## ints1 – Integrator complex subunit 1 in Danio rerio

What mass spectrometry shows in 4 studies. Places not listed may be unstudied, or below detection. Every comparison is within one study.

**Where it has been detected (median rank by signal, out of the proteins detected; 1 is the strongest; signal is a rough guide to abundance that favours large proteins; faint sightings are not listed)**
embryo	#2900 of 5700 (2 studies, 2200 to 3600)
PAC2 cells	#3700 of 6400 (1 study)
larval trunk	#3900 of 6800 (1 study)